== DNAJB2, DnaJ heat shock protein family (Hsp40) member B2, Chlorocebus sabaeus ==

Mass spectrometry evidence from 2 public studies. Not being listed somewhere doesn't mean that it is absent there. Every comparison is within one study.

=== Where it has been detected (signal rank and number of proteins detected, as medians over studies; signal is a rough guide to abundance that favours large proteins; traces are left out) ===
Vero E6 cells (Chlorocebus sabaeus with Severe acute respiratory syndrome coronavirus 2) [#3700 of 6100 (1 study)]
Vero E6 cells [#3800 of 6100 (1 study)]
COS-7 cells [#4900 of 7900 (1 study)]